## Equus caballus Prostacyclin synthase (PTGIS)

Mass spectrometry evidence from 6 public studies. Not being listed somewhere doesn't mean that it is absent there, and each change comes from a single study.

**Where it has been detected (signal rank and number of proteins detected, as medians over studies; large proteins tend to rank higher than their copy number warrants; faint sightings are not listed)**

* left ventricle  no. 1000 of 4500 (1 study)
* right ventricle  no. 1100 of 4600 (1 study)
* right atrium  no. 1400 of 3900 (2 studies, 750 to 2100)
* left atrium  no. 1300 of 3100 (3 studies, 1300 to 2100)
* endometrium  no. 1100 of 2000 (1 study)
* common digital extensor tendon  no. 1900 of 3800 (1 study)
* myofibroblasts  no. 1900 of 3200 (1 study)
* deep digital flexor tendon  no. 2100 of 3900 (1 study)
* superficial digital flexor tendon  no. 2500 of 4600 (1 study)